Callithrix jacchus TAGLN Transgelin

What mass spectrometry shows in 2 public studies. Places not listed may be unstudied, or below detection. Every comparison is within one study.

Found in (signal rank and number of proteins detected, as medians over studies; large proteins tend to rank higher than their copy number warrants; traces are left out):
- testicular peritubular cells | rank 4 of 2200 (1 study)
- testis | rank 340 of 2500 (1 study)

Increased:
- bleomycin (25 µg/ml, 24 h, analysed after 10 days) vs DMSO vehicle [immortalized marmoset testicular peritubular cells (iMKTPC) in culture]: 1.9× (n=4)